A0A287MAN6 – Uncharacterized protein in Hordeum vulgare

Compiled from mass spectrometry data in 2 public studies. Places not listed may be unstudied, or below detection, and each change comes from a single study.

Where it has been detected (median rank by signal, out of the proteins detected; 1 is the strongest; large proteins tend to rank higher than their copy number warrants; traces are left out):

• root — #560 of 1900 (1 study)
• shoot — #680 of 1800 (1 study)

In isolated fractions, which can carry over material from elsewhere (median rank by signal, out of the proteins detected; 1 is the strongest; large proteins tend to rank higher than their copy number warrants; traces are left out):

• root tip, chromosome-depleted fraction — #780 of 4200 (1 study)